## Protein differences between human pancreatoblastoma and normal pancreas in FFPE tissue (1 to 247 of 1238)

Formalin-fixed, paraffin-embedded tissue from pancreatoblastoma was compared with normal pancreas. Pancreatoblastoma is a rare malignant tumour, mostly of childhood. It shows acinar differentiation together with characteristic squamoid nests, and sometimes endocrine or ductal elements.

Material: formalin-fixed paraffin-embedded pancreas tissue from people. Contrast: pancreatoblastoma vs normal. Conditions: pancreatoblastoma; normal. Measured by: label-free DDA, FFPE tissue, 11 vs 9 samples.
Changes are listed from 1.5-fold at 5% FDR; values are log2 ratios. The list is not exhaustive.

Of 2848 proteins compared, 608 were higher and 630 lower in “pancreatoblastoma” than in “normal”.

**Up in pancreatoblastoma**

| gene | log2 fold change | q |
| --- | --- | --- |
| GGH | +6.2 | 1e-10 |
| LGALS3BP | +5.4 | 3e-08 |
| THBS1 | +4.8 | 1e-05 |
| FBLN2 | +4.7 | 0.0001 |
| MCM3 | +4.7 | 0.0004 |
| ITPR2 | +4.6 | 0.0003 |
| COL12A1 | +4.3 | 7e-05 |
| NES | +4.2 | 1e-06 |
| NAGLU | +4.2 | 9e-05 |
| MCM7 | +3.9 | 0.0007 |
| POSTN | +3.9 | 0.0002 |
| TNC | +3.9 | 2e-06 |
| SLC1A5 | +3.8 | 0.005 |
| VCAN | +3.8 | 8e-05 |
| MOV10 | +3.8 | 4e-06 |
| DPP4 | +3.6 | 0.03 |
| IGF2R | +3.6 | 0.006 |
| AEBP1 | +3.5 | 0.003 |
| CAPS | +3.5 | 0.0002 |
| LTBP2 | +3.4 | 0.0004 |
| MCM2 | +3.3 | 0.009 |
| PALLD | +3.3 | 0.0006 |
| CTSC | +3.2 | 5e-05 |
| EFEMP1 | +3.2 | 0.008 |
| FN1 | +3.2 | 5e-06 |
| FSCN1 | +3.1 | 4e-06 |
| H3C15 | +3.1 | 2e-05 |
| CTSZ | +3.1 | 0.0002 |
| QSOX1 | +3.0 | 4e-05 |
| PRCP | +3.0 | 0.0007 |
| DNM1L | +2.9 | 2e-06 |
| ACY1 | +2.8 | 1e-05 |
| ERMP1 | +2.8 | 0.0007 |
| SLC2A1 | +2.8 | 0.01 |
| PBXIP1 | +2.8 | 0.0002 |
| B3KN06 | +2.8 | 2e-05 |
| NPC2 | +2.8 | 0.0008 |
| FKBP10 | +2.7 | 0.0001 |
| ITGAM | +2.7 | 0.009 |
| STMN1 | +2.7 | 0.002 |
| SMARCA5 | +2.7 | 0.0003 |
| POLR2A | +2.6 | 0.0003 |
| TUBB3 | +2.5 | 2e-05 |
| FBLN1 | +2.5 | 0.002 |
| FTL | +2.5 | 0.002 |
| CHD4 | +2.5 | 4e-06 |
| NASP | +2.5 | 1e-05 |
| SNRPD3 | +2.4 | 1e-10 |
| ITGAV | +2.4 | 0.0007 |
| GUSB | +2.4 | 0.0001 |
| PGM5 | +2.4 | 0.0007 |
| DSP | +2.4 | 2e-06 |
| ENO2 | +2.4 | 0.03 |
| MYH10 | +2.4 | 8e-05 |
| SERPINH1 | +2.3 | 8e-05 |
| HEXA | +2.3 | 1e-05 |
| FBLN5 | +2.3 | 0.02 |
| SART3 | +2.3 | 1e-06 |
| ITIH1 | +2.3 | 0.002 |
| HMGB3 | +2.3 | 0.0004 |
| C1QB | +2.3 | 0.002 |
| COLGALT1 | +2.3 | 0.0004 |
| F2 | +2.3 | 0.0002 |
| DDX42 | +2.3 | 0.0002 |
| LYZ | +2.3 | 0.008 |
| CTSB | +2.3 | 3e-08 |
| THOC2 | +2.2 | 3e-05 |
| RPA1 | +2.2 | 7e-06 |
| RCC2 | +2.2 | 4e-07 |
| ACTL6A | +2.2 | 2e-06 |
| DBN1 | +2.2 | 0.004 |
| RNASET2 | +2.2 | 0.0002 |
| NCBP1 | +2.1 | 0.0003 |
| IGFBP7 | +2.1 | 3e-05 |
| THOC6 | +2.1 | 1e-05 |
| LRP1 | +2.1 | 0.0004 |
| PSPC1 | +2.1 | 2e-09 |
| ELAVL1 | +2.1 | 3e-09 |
| SRSF9 | +2.1 | 7e-07 |
| SRSF3 | +2.0 | 9e-05 |
| TUBB | +2.0 | 4e-08 |
| CDC73 | +2.0 | 0.05 |
| PLD3 | +2.0 | 0.002 |
| ADSS2 | +2.0 | 0.0003 |
| ASPH | +2.0 | 6e-05 |
| MAOB | +2.0 | 0.004 |
| HNRNPDL | +2.0 | 1e-07 |
| XPO5 | +2.0 | 8e-05 |
| NAP1L1 | +2.0 | 1e-05 |
| VASP | +2.0 | 0.004 |
| STAT1 | +1.9 | 0.003 |
| FASN | +1.9 | 3e-05 |
| SEC23A | +1.9 | 5e-06 |
| SAE1 | +1.9 | 2e-08 |
| TOP1 | +1.9 | 0.003 |
| MFAP2 | +1.9 | 0.01 |
| SERPINA3 | +1.9 | 0.0003 |
| C8G | +1.9 | 0.04 |
| DIABLO | +1.9 | 0.003 |
| RBM12 | +1.9 | 1e-07 |
| SERPINB9 | +1.9 | 0.002 |
| SMARCA4 | +1.9 | 0.0002 |
| INF2 | +1.9 | 0.0004 |
| SNW1 | +1.9 | 3e-05 |
| NUCB1 | +1.9 | 6e-06 |
| MYEF2 | +1.9 | 0.003 |
| RBM39 | +1.8 | 3e-05 |
| RCN1 | +1.8 | 0.0001 |
| CBX3 | +1.8 | 1e-05 |
| TJP2 | +1.8 | 0.007 |
| POLR2H | +1.8 | 5e-06 |
| CBX5 | +1.8 | 1e-05 |
| HNRNPA1 | +1.8 | 8e-10 |
| NDUFB5 | +1.8 | 0.007 |

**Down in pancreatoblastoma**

| symbol | log2 fold change | q |
| --- | --- | --- |
| AMY2A | -15.4 | 6e-10 |
| PNLIP | -13.6 | 6e-10 |
| PDIA2 | -13.0 | 4e-17 |
| CPB1 | -12.0 | 2e-08 |
| CELA2A | -11.7 | 2e-11 |
| ALDH1L2 | -9.5 | 8e-10 |
| SARDH | -9.3 | 3e-11 |
| PNLIPRP2 | -9.0 | 8e-06 |
| CTRC | -8.8 | 1e-06 |
| CELA3A | -7.9 | 2e-06 |
| PRSS3 | -7.8 | 9e-06 |
| CELA3B | -7.8 | 5e-06 |
| AOX1 | -7.6 | 5e-10 |
| AMY2B | -7.3 | 3e-08 |
| SYCN | -7.2 | 1e-06 |
| ENPP1 | -6.6 | 3e-09 |
| GSTA2 | -5.7 | 0.0002 |
| ABAT | -5.6 | 2e-07 |
| CPA1 | -5.5 | 0.0004 |
| GNMT | -5.4 | 2e-06 |
| PLA2G1B | -5.4 | 7e-08 |
| CTRB2 | -5.3 | 9e-06 |
| TMEM214 | -5.2 | 3e-07 |
| CEL | -5.0 | 0.003 |
| CLPS | -4.6 | 3e-05 |
| ALDH1L1 | -4.6 | 4e-08 |
| RNASE1 | -4.2 | 1e-05 |
| GCG | -4.1 | 0.003 |
| TMEM97 | -4.0 | 3e-06 |
| CTH | -4.0 | 2e-06 |
| CELA2B | -3.9 | 5e-06 |
| ERO1B | -3.9 | 3e-06 |
| PRSS1 | -3.9 | 2e-05 |
| ASNS | -3.7 | 1e-06 |
| B4DMI7 | -3.7 | 1e-05 |
| LMF2 | -3.7 | 2e-07 |
| SEC11C | -3.7 | 7e-08 |
| KRT7 | -3.6 | 0.0001 |
| PBLD | -3.6 | 8e-06 |
| ETFDH | -3.5 | 7e-07 |
| ERP27 | -3.5 | 1e-05 |
| SERPINI2 | -3.3 | 1e-07 |
| PSAT1 | -3.3 | 3e-05 |
| ADH1B | -3.3 | 0.0003 |
| SRPRA | -3.3 | 2e-09 |
| P4HB | -3.3 | 7e-11 |
| NUCB2 | -3.3 | 4e-06 |
| GATM | -3.2 | 4e-05 |
| CPA2 | -3.2 | 0.001 |
| ACAT1 | -3.2 | 7e-11 |
| Q86U75 | -3.2 | 3e-10 |
| GAMT | -3.1 | 4e-05 |
| SEL1L | -3.1 | 4e-06 |
| CHID1 | -3.1 | 7e-08 |
| GP2 | -3.1 | 0.01 |
| CRAT | -3.1 | 1e-06 |
| IMPA2 | -3.1 | 7e-06 |
| ALG5 | -3.0 | 2e-07 |
| FBP1 | -3.0 | 2e-06 |
| EPHX2 | -2.8 | 0.0001 |
| DMD | -2.8 | 2e-08 |
| FKBP11 | -2.8 | 3e-06 |
| EPHX1 | -2.8 | 1e-09 |
| RRBP1 | -2.7 | 3e-07 |
| ERLEC1 | -2.7 | 5e-08 |
| PYCR1 | -2.7 | 5e-06 |
| PCK2 | -2.7 | 2e-07 |
| SLC4A4 | -2.7 | 8e-06 |
| NIBAN1 | -2.6 | 1e-06 |
| HDDC3 | -2.6 | 4e-07 |
| ALDH6A1 | -2.6 | 4e-07 |
| YARS1 | -2.6 | 3e-06 |
| MACROD1 | -2.6 | 2e-05 |
| KCTD14 | -2.5 | 0.0003 |
| PRDX4 | -2.5 | 3e-10 |
| RGN | -2.5 | 1e-05 |
| HDLBP | -2.5 | 7e-11 |
| TRAM1 | -2.4 | 8e-10 |
| SLC25A20 | -2.4 | 8e-06 |
| CPT1A | -2.4 | 4e-05 |
| CYB5A | -2.3 | 3e-05 |
| SEC63 | -2.3 | 3e-05 |
| IGFBP2 | -2.3 | 4e-05 |
| SORBS2 | -2.3 | 4e-05 |
| LRRC59 | -2.3 | 2e-09 |
| CARS1 | -2.3 | 1e-08 |
| IQGAP2 | -2.3 | 5e-06 |
| TMT1A | -2.3 | 6e-08 |
| SYVN1 | -2.3 | 0.0001 |
| CPA3 | -2.3 | 0.04 |
| SPCS2 | -2.3 | 1e-09 |
| HSPA5 | -2.3 | 6e-09 |
| TBL2 | -2.3 | 3e-10 |
| DNAJC3 | -2.2 | 1e-05 |
| PRSS2 | -2.2 | 0.004 |
| SSR3 | -2.2 | 1e-07 |
| HYOU1 | -2.2 | 4e-09 |
| SEC61G | -2.2 | 7e-08 |
| UTRN | -2.2 | 0.003 |
| SMPDL3B | -2.2 | 0.0002 |
| ACO1 | -2.1 | 2e-09 |
| COX7A2 | -2.1 | 0.0001 |
| NCLN | -2.1 | 7e-10 |
| FKBP2 | -2.1 | 3e-09 |
| REEP5 | -2.1 | 9e-06 |
| GFPT1 | -2.1 | 1e-05 |
| ALDH1A1 | -2.1 | 0.0003 |
| TMEM41B | -2.1 | 0.0004 |
| GMPPA | -2.1 | 6e-06 |
| LMAN1 | -2.1 | 9e-09 |
| SPINK1 | -2.1 | 0.0002 |
| NOMO1 | -2.1 | 2e-07 |
| UAP1 | -2.0 | 2e-05 |
| PDXDC1 | -2.0 | 0.001 |
| UBA5 | -2.0 | 7e-08 |

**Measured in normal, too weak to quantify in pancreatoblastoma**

| gene | replicates detected |
| --- | --- |
| PNLIPRP1 | 9/9 |
| CTRL | 9/9 |
| KLK1 | 9/9 |
| TPST2 | 9/9 |
| HMGCS2 | 8/9 |
| CTRB1 | 8/9 |
| HOGA1 | 9/9 |
| CFTR | 9/9 |
| BET1 | 8/9 |
| ACADL | 9/9 |
| LDHD | 9/9 |
| SLC43A1 | 9/9 |
| DPAGT1 | 9/9 |
| BHLHA15 | 9/9 |
| CYP7B1 | 8/9 |
| JAGN1 | 8/9 |
| DNAJB6 | 8/9 |
| NUPR1 | 9/9 |

Acinar digestive enzymes and proglucagon, an islet hormone precursor, are far lower in pancreatoblastoma than in normal pancreas. Higher in the tumours are nestin, the MCM replication helicase subunits, and stromal proteins such as tenascin-C, fibronectin, periostin and versican. Because the tumour mainly affects children, age may differ between the two groups.